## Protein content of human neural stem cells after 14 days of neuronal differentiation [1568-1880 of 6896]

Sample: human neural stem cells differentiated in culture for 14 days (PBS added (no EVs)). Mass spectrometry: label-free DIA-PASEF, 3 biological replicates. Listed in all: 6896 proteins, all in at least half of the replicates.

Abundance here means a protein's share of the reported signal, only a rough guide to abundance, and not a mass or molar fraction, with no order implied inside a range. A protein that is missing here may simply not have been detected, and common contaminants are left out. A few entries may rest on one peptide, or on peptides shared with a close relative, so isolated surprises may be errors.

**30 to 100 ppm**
Symbol,Protein name
AAAS,Aladin
ACADSB,"Short/branched chain specific acyl-CoA dehydrogenase, mitochondrial"
ADD3,Gamma-adducin
ADPGK,ADP-dependent glucokinase
ADPRS,ADP-ribosylhydrolase ARH3
ADSL,Adenylosuccinate lyase
AKR7A2,Aflatoxin B1 aldehyde reductase member 2
ALDH3A2,Aldehyde dehydrogenase family 3 member A2
AMPD2,AMP deaminase 2
ANK3,Ankyrin-3
ANXA1,Annexin A1
AP1G1,AP-1 complex subunit gamma-1
AP1M1,AP-1 complex subunit mu-1
AP1S2,AP-1 complex subunit sigma-2
AP3B1,AP-3 complex subunit beta-1
AQR,RNA helicase aquarius
ARHGAP1,Rho GTPase-activating protein 1
ARHGEF7,Rho guanine nucleotide exchange factor 7
ARL2,ADP-ribosylation factor-like protein 2
ARL5B,ADP-ribosylation factor-like protein 5B
ARMC1,Armadillo repeat-containing protein 1
ASPH,Aspartyl/asparaginyl beta-hydroxylase
ASRGL1,Isoaspartyl peptidase/L-asparaginase
ATF7IP,Activating transcription factor 7-interacting protein 1
ATP6V1F,V-type proton ATPase subunit F
ATP9A,Probable phospholipid-transporting ATPase IIA
AUH,"Methylglutaconyl-CoA hydratase, mitochondrial"
BCR,Breakpoint cluster region protein
BDH2,Dehydrogenase/reductase SDR family member 6
BPNT1,"3'(2'),5'-bisphosphate nucleotidase 1"
CAB39,Calcium-binding protein 39
CAPN2,Calpain-2 catalytic subunit
CCDC47,PAT complex subunit CCDC47
CDC73,Parafibromin
CDK5,Cyclin-dependent kinase 5
CELSR2,Cadherin EGF LAG seven-pass G-type receptor 2
CENPE,Centromere-associated protein E
CFDP1,Craniofacial development protein 1
CHLSN,Protein cholesin
CHMP1A,Charged multivesicular body protein 1a
CLIP2,CAP-Gly domain-containing linker protein 2
CLPP,"ATP-dependent Clp protease proteolytic subunit, mitochondrial"
CNOT10,CCR4-NOT transcription complex subunit 10
CNPY3,Protein canopy homolog 3
CNRIP1,CB1 cannabinoid receptor-interacting protein 1
COA3,"Cytochrome c oxidase assembly factor 3 homolog, mitochondrial"
COMMD9,COMM domain-containing protein 9
COPS7B,COP9 signalosome complex subunit 7b
CORO7,Coronin-7
CPLX2,Complexin-2
CPSF1,Cleavage and polyadenylation specificity factor subunit 1
CRIP2,Cysteine-rich protein 2
CRK,Adapter molecule crk
CRTAC1,Cartilage acidic protein 1
CRYZ,Quinone oxidoreductase
CSK,Tyrosine-protein kinase CSK
CSNK1A1,Casein kinase I isoform alpha
CSNK1E,Casein kinase I isoform epsilon
CTNNBL1,Beta-catenin-like protein 1
CTPS2,CTP synthase 2
CUL2,Cullin-2
CYP51A1,Lanosterol 14-alpha demethylase
CZIB,CXXC motif containing zinc binding protein
DCAKD,Dephospho-CoA kinase domain-containing protein
DCLK2,Serine/threonine-protein kinase DCLK2
DDX19B,ATP-dependent RNA helicase DDX19B
DDX21,Nucleolar RNA helicase 2
DDX24,ATP-dependent RNA helicase DDX24
DLG3,Disks large homolog 3
DNAJC3,DnaJ homolog subfamily C member 3
DNM1,Dynamin-1
DOCK7,Dedicator of cytokinesis protein 7
DPM1,Dolichol-phosphate mannosyltransferase subunit 1
DRG1,Developmentally-regulated GTP-binding protein 1
EBF3,Transcription factor COE3
EEA1,Early endosome antigen 1
EHMT2,Histone-lysine N-methyltransferase EHMT2
EI24,Etoposide-induced protein 2.4 homolog
EIF2A,Eukaryotic translation initiation factor 2A
ENY2,Transcription and mRNA export factor ENY2
EPS15L1,Epidermal growth factor receptor substrate 15-like 1
ERGIC1,Endoplasmic reticulum-Golgi intermediate compartment protein 1
EXOC4,Exocyst complex component 4
EXOSC2,Exosome complex component RRP4
EXOSC6,Exosome complex component MTR3
FADS1,Acyl-CoA (8-3)-desaturase
FADS2,Acyl-CoA 6-desaturase
FAHD2A,"Oxaloacetate tautomerase FAHD2A, mitochondrial"
FIP1L1,Pre-mRNA 3'-end-processing factor FIP1
FLNB,Filamin-B
FMR1,Fragile X messenger ribonucleoprotein 1
FTH1,Ferritin heavy chain
FTO,Alpha-ketoglutarate-dependent dioxygenase FTO
FZD7,Frizzled-7
G3BP2,Ras GTPase-activating protein-binding protein 2
GATAD2B,Transcriptional repressor p66-beta
GCN1,Stalled ribosome sensor GCN1
GFM1,"Elongation factor G, mitochondrial"
GGCT,Gamma-glutamylcyclotransferase
GNA13,Guanine nucleotide-binding protein subunit alpha-13
GNG3,Guanine nucleotide-binding protein G(I)/G(S)/G(O) subunit gamma-3
GNL1,Guanine nucleotide-binding protein-like 1
GOLM2,Protein GOLM2
GPC1,Glypican-1
GPC4,Glypican-4
GPM6B,Neuronal membrane glycoprotein M6-b
GPSM1,G-protein-signaling modulator 1
HAGH,"Hydroxyacylglutathione hydrolase, mitochondrial"
HEATR1,HEAT repeat-containing protein 1
HIP1R,Huntingtin-interacting protein 1-related protein
HMGN2,Non-histone chromosomal protein HMG-17
HSPA12A,Heat shock 70 kDa protein 12A
HSPA13,Heat shock 70 kDa protein 13
HSPA4L,Heat shock 70 kDa protein 4L
IDE,Insulin-degrading enzyme
IFT27,Intraflagellar transport protein 27 homolog
IGF2R,Cation-independent mannose-6-phosphate receptor
IK,Protein Red
IQGAP1,Ras GTPase-activating-like protein IQGAP1
ISOC1,Isochorismatase domain-containing protein 1
ITGB8,Integrin beta-8
ITSN1,Intersectin-1
JUP,Junction plakoglobin
KHDRBS2,"KH domain-containing, RNA-binding, signal transduction-associated protein 2"
KIF1A,Kinesin-like protein KIF1A
KLC2,Kinesin light chain 2
KPNA3,Importin subunit alpha-4
LAMTOR2,Ragulator complex protein LAMTOR2
LANCL1,Glutathione S-transferase LANCL1
LCMT1,Leucine carboxyl methyltransferase 1
LRRC57,Leucine-rich repeat-containing protein 57
LSM14B,Protein LSM14 homolog B
LSM2,U6 snRNA-associated Sm-like protein LSm2
LSM8,U6 snRNA-associated Sm-like protein LSm8
LZIC,Protein LZIC
MAD2L1,Mitotic spindle assembly checkpoint protein MAD2A
MAGED4,Melanoma-associated antigen D4
MAP1LC3B2/MAP1LC3B,Microtubule-associated protein 1 light chain 3 beta 2
MAP1S,Microtubule-associated protein 1S
MAP7D1,MAP7 domain-containing protein 1
MAPK8,Mitogen-activated protein kinase 8
MEAK7,MTOR-associated protein MEAK7
MGST3,"Glutathione S-transferase 3, mitochondrial"
MIEN1,Migration and invasion enhancer 1
MORC2,ATPase MORC2
MORF4L1,Mortality factor 4-like protein 1
MPP2,MAGUK p55 subfamily member 2
MPST,3-mercaptopyruvate sulfurtransferase
MPZL1,Myelin protein zero-like protein 1
MRC2,C-type mannose receptor 2
MRPL58,Large ribosomal subunit protein mL62
MRPS22,Small ribosomal subunit protein mS22
MRPS6,Small ribosomal subunit protein bS6m
MT-ND3,NADH-ubiquinone oxidoreductase chain 3
MTCH1,Mitochondrial carrier homolog 1
MTX2,Metaxin-2
MYADM,Myeloid-associated differentiation marker
MYG1,MYG1 exonuclease
NAA50,N-alpha-acetyltransferase 50
NAE1,NEDD8-activating enzyme E1 regulatory subunit
NAGA,Alpha-N-acetylgalactosaminidase
NAMPT,Nicotinamide phosphoribosyltransferase
NAT10,RNA cytidine acetyltransferase
NCKAP1,Nck-associated protein 1
NCLN,BOS complex subunit NCLN
NCS1,Neuronal calcium sensor 1
NDRG3,Protein NDRG3
NDUFA8,NADH dehydrogenase [ubiquinone] 1 alpha subcomplex subunit 8
NDUFAF3,NADH dehydrogenase [ubiquinone] 1 alpha subcomplex assembly factor 3
NDUFB7,NADH dehydrogenase [ubiquinone] 1 beta subcomplex subunit 7
NDUFC2,NADH dehydrogenase [ubiquinone] 1 subunit C2
NDUFS8,"NADH dehydrogenase [ubiquinone] iron-sulfur protein 8, mitochondrial"
NEDD8,Ubiquitin-like protein NEDD8
NEO1,Neogenin
NFYB,Nuclear transcription factor Y subunit beta
NGFR,Tumor necrosis factor receptor superfamily member 16
NHP2,H/ACA ribonucleoprotein complex subunit 2
NIT1,Deaminated glutathione amidase
NLGN2,Neuroligin-2
NOMO1,BOS complex subunit NOMO1
NPTN,Neuroplastin
NR2F2,COUP transcription factor 2
NRBP1,Nuclear receptor-binding protein
NT5C2,Cytosolic purine 5'-nucleotidase
NUBP1,Cytosolic Fe-S cluster assembly factor NUBP1
NUBP2,Cytosolic Fe-S cluster assembly factor NUBP2
NUDT11,Diphosphoinositol polyphosphate phosphohydrolase 3-beta
NUDT16L1,Tudor-interacting repair regulator protein
NUP107,Nuclear pore complex protein Nup107
NUP205,Nuclear pore complex protein Nup205
NUP88,Nuclear pore complex protein Nup88
NXF1,Nuclear RNA export factor 1
OGDH,2-oxoglutarate dehydrogenase complex component E1
OSBPL8,Oxysterol-binding protein-related protein 8
OSTC,Oligosaccharyltransferase complex subunit OSTC
PACSIN2,Protein kinase C and casein kinase substrate in neurons protein 2
PAF1,RNA polymerase II-associated factor 1 homolog
PAPOLA,Poly(A) polymerase alpha
PBK,Lymphokine-activated killer T-cell-originated protein kinase
PC,"Pyruvate carboxylase, mitochondrial"
PDCD10,Programmed cell death protein 10
PDCD6,Programmed cell death protein 6
PDE12,"2',5'-phosphodiesterase 12"
PELP1,"Proline-, glutamic acid- and leucine-rich protein 1"
PHF6,PHD finger protein 6
PITPNA,Phosphatidylinositol transfer protein alpha isoform
PLGRKT,Plasminogen receptor (KT)
PMPCB,Mitochondrial-processing peptidase subunit beta
POLR2A,DNA-directed RNA polymerase II subunit RPB1
PPIH,Peptidyl-prolyl cis-trans isomerase H
PPP1R12A,Protein phosphatase 1 regulatory subunit 12A
PPP1R8,Nuclear inhibitor of protein phosphatase 1
PPP3CB,Serine/threonine-protein phosphatase 2B catalytic subunit beta isoform
PPP3R1,Calcineurin subunit B type 1
PPP5C,Serine/threonine-protein phosphatase 5
PREPL,Prolyl endopeptidase-like
PRKAR1A,cAMP-dependent protein kinase type I-alpha regulatory subunit
PRKRA,Interferon-inducible double-stranded RNA-dependent protein kinase activator A
PRRC2C,Protein PRRC2C
PSPH,Phosphoserine phosphatase
PTP4A1,Protein tyrosine phosphatase type IVA 1
PTPRS,Receptor-type tyrosine-protein phosphatase S
PYCR1,"Pyrroline-5-carboxylate reductase 1, mitochondrial"
PYCR2,Pyrroline-5-carboxylate reductase 2
RAB4A,Ras-related protein Rab-4A
RAB5B,Ras-related protein Rab-5B
RAB5IF,GEL complex subunit OPTI
RAB8B,Ras-related protein Rab-8B
RAP1GDS1,Rap1 GTPase-GDP dissociation stimulator 1
RBBP9,Serine hydrolase RBBP9
RBM22,Pre-mRNA-splicing factor RBM22
RBM5,RNA-binding protein 5
RDH13,Retinol dehydrogenase 13
REM2,GTP-binding protein REM 2
RER1,Protein RER1
RNPEP,Aminopeptidase B
RPL15,Large ribosomal subunit protein eL15
RPL28,Large ribosomal subunit protein eL28
RPS20,Small ribosomal subunit protein uS10
RPS24,Small ribosomal subunit protein eS24
RRAGC,Ras-related GTP-binding protein C
RRAS2,Ras-related protein R-Ras2
RTF1,RNA polymerase-associated protein RTF1 homolog
SACM1L,Phosphatidylinositol-3-phosphatase SAC1
SCD5,Stearoyl-CoA desaturase 5
SCFD1,Sec1 family domain-containing protein 1
SDHB,"Succinate dehydrogenase [ubiquinone] iron-sulfur subunit, mitochondrial"
SEC16A,Protein transport protein Sec16A
SEC23IP,SEC23-interacting protein
SEC61G,Protein transport protein Sec61 subunit gamma
SEPTIN8,Septin-8
SESTD1,SEC14 domain and spectrin repeat-containing protein 1
SKIC8,Superkiller complex protein 8
SLC12A2,Solute carrier family 12 member 2
SLC16A1,Monocarboxylate transporter 1
SLC35A4,SLC35A4 upstream open reading frame protein
SLC39A10,Zinc transporter ZIP10
SLC44A2,Choline transporter-like protein 2
SMAP1,Stromal membrane-associated protein 1
SMNDC1,Survival of motor neuron-related-splicing factor 30
SNRPC,U1 small nuclear ribonucleoprotein C
SNX2,Sorting nexin-2
SRP14,Signal recognition particle 14 kDa protein
SRR,Serine racemase
STAM,Signal transducing adapter molecule 1
SUMF2,Inactive C-alpha-formylglycine-generating enzyme 2
TAGLN2,Transgelin-2
TBCC,Tubulin-specific chaperone C
TERF2,Telomeric repeat-binding factor 2
THOC2,THO complex subunit 2
THYN1,Thymocyte nuclear protein 1
TIPRL,TIP41-like protein
TLE1,Transducin-like enhancer protein 1
TM9SF4,Transmembrane 9 superfamily member 4
TMED4,Transmembrane emp24 domain-containing protein 4
TMEM126A,Transmembrane protein 126A
TMOD2,Tropomodulin-2
TMX3,Protein disulfide-isomerase TMX3
TNKS1BP1,182 kDa tankyrase-1-binding protein
TOMM20,Mitochondrial import receptor subunit TOM20 homolog
TOMM5,Mitochondrial import receptor subunit TOM5 homolog
TP53I11,Tumor protein p53-inducible protein 11
TPT1,Translationally-controlled tumor protein
TRIO,Triple functional domain protein
TRIP4,Activating signal cointegrator 1
TSPAN18,Tetraspanin-18
TTLL12,Tubulin--tyrosine ligase-like protein 12
TXLNA,Alpha-taxilin
UBA3,NEDD8-activating enzyme E1 catalytic subunit
UBA6,Ubiquitin-like modifier-activating enzyme 6
UBE2D4,Ubiquitin-conjugating enzyme E2 D4
UBE2E3,Ubiquitin-conjugating enzyme E2 E3
UBE2L3,Ubiquitin-conjugating enzyme E2 L3
UBE3A,Ubiquitin-protein ligase E3A
UBL5,Ubiquitin-like protein 5
UBLCP1,Ubiquitin-like domain-containing CTD phosphatase 1
UCHL3,Ubiquitin carboxyl-terminal hydrolase isozyme L3
UFC1,Ubiquitin-fold modifier-conjugating enzyme 1
UFL1,E3 UFM1-protein ligase 1
UGDH,UDP-glucose 6-dehydrogenase
UQCRH,"Cytochrome b-c1 complex subunit 6, mitochondrial"
URM1,Ubiquitin-related modifier 1
VAT1L,Synaptic vesicle membrane protein VAT-1 homolog-like
VKORC1L1,Vitamin K epoxide reductase complex subunit 1-like protein 1
VPS26B,Vacuolar protein sorting-associated protein 26B
WASF1,Actin-binding protein WASF1
XPO5,Exportin-5
YLPM1,YLP motif-containing protein 1
ZC3H11A,Zinc finger CCCH domain-containing protein 11A
ZMPSTE24,CAAX prenyl protease 1 homolog
ZMYM4,Zinc finger MYM-type protein 4
ZNF428,Zinc finger protein 428
ZNF579,Zinc finger protein 579